Title: Dodeca-satellite-binding protein 1 (APZ42_028913), Daphnia magna [A0A164Q2E4]

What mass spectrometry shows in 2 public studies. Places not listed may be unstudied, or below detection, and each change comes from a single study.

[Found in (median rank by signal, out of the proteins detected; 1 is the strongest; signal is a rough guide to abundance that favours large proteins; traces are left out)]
  whole organism; #54 of 2300 (1 study)
  whole body; #190 of 4400 (1 study)
  gut; #260 of 5000 (1 study)